== SCO7327, Circadian input-output histidine kinase CikA, Streptomyces coelicolor ==

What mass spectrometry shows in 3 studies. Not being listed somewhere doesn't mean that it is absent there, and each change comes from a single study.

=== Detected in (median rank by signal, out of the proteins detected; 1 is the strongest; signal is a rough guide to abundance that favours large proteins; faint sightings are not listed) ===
- cultured cells; #860 of 1800 (3 studies, 830 to 1100)

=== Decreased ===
- strain 2H1I vs wild type, in Streptomyces coelicolor colonies grown on SFM agar: 2.4× (n=3)
- strain 8H1B vs wild type, in Streptomyces coelicolor colonies grown on SFM agar: 1.6× (n=3)
- strain 9H1A vs wild type, in Streptomyces coelicolor colonies grown on SFM agar: 2.3× (n=3)
- strain 9H1B vs wild type, in Streptomyces coelicolor colonies grown on SFM agar: 1.6× (n=3)